## TGGT1_300100, Rhoptry neck protein RON2 in Toxoplasma gondii

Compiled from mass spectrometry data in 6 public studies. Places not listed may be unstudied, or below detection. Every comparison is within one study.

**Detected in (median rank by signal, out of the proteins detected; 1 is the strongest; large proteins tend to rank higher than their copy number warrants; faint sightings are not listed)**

tachyzoites; rank 160 of 4400 (3 studies, 78 to 160)
cultured cells; rank 130 of 2600 (1 study)

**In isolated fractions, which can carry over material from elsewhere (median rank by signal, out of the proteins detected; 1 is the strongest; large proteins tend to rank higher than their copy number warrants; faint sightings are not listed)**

tachyzoites, cytoskeleton; rank 35 of 980 (1 study)

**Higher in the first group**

cultured human cells | Toxoplasma gondii infection vs uninfected | quantified only in infected (n=6)